## Tmem234 – Transmembrane protein 234, Mus musculus

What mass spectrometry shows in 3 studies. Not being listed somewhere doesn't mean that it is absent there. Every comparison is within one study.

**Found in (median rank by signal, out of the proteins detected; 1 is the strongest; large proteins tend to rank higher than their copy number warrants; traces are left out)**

- subcutaneous adipose tissue | #3400 of 8700 (1 study)
- visceral adipose tissue | #3700 of 8700 (1 study)
- brown adipose tissue | #4000 of 7900 (1 study)
- nucleus pulposus | #3000 of 4300 (1 study)
- primary neurons | #5800 of 9200 (1 study)